VIT_14s0108g00460 – Uncharacterized protein in Vitis vinifera

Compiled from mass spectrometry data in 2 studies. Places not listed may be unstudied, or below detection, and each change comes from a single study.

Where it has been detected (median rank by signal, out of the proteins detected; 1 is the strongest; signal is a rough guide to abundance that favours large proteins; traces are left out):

- leaf petiole — #150 of 3900 (1 study)
- leaf petiole (Vitis vinifera with Grapevine red blotch virus) — #160 of 4000 (1 study)
- berry skin (Vitis vinifera with Vitis berlandieri with Vitis riparia) — #200 of 1000 (1 study)
- berry skin — #200 of 1000 (1 study)
- berry skin (Vitis vinifera with Vitis labrusca) — #300 of 820 (1 study)
- young leaf — #680 of 2400 (1 study)
- young leaf (Vitis vinifera with Grapevine red blotch virus) — #690 of 2400 (1 study)
- leaf (Vitis vinifera with Grapevine red blotch virus) — #1900 of 3000 (1 study)
- leaf — #1900 of 2900 (1 study)